## Homo sapiens DDI1, Protein DDI1 homolog 1

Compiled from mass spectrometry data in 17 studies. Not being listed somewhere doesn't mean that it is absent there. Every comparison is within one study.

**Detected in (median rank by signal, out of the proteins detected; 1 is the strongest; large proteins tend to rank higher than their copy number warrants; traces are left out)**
• sperm | #1800 of 4000 (7 studies, 870 to 2600)
• iPSC-derived macrophages | #2000 of 3700 (1 study)
• melanoma cells | #3600 of 7400 (1 study)
• HepG2 cells | #3900 of 6600 (2 studies, 3800 to 4000)
• testis | #3800 of 5700 (1 study)
• HEK293T cells | #4400 of 6800 (2 studies)
• A2780 cells | #4600 of 7300 (1 study)

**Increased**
• Alzheimer's disease vs age-matched controls [angular gyrus of human brain, sarkosyl-insoluble fraction]: 2.4× (n=44)
• MG132 vs DMSO in complete medium [human HEK293T cells]: 2.2× (n=4)
• MLN4924 vs DMSO in complete medium [human HEK293T cells]: 2× (n=4)
• day 17 of differentiation vs day 0 [human induced pluripotent stem cells differentiated into keratinocytes in culture]: 1.7× (n=5)

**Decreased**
• passage 0 vs day 17 of differentiation [human induced pluripotent stem cells differentiated into keratinocytes in culture]: 1.6× (n=5)